**CSPG4 – Chondroitin sulfate proteoglycan 4, Canis lupus [J9P6X3]**

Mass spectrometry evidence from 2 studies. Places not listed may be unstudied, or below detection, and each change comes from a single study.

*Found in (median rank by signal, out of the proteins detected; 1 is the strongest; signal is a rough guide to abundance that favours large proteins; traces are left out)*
  mammary tumor  rank 890 of 2000 (1 study)

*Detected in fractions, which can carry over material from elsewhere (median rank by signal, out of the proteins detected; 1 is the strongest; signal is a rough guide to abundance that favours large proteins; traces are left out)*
  cerebrospinal fluid, SEC fraction 5  rank 220 of 1200 (1 study)
  cerebrospinal fluid, SEC fraction 4  rank 320 of 1100 (1 study)

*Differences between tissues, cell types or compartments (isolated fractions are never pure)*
  SEC fraction 3 vs SEC fraction 4 [pooled cerebrospinal fluid from dogs]: 7.4× lower (n=3)
  SEC fraction 3 vs SEC fraction 5 [pooled cerebrospinal fluid from dogs]: 11× lower (n=3)